DUF2239 family protein (PA3765) in Pseudomonas aeruginosa

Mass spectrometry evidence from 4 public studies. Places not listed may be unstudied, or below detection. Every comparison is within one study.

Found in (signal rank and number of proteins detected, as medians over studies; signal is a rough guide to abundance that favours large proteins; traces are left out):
- cultured cells (Pseudomonas aeruginosa with Pseudomonas phage phiKZ); #2000 of 3300 (1 study)
- cultured cells (Pseudomonas aeruginosa with Pseudomonas phage WCHPA-P1); #2100 of 3400 (1 study)
- cultured cells; #2300 of 3900 (3 studies, 1900 to 2500)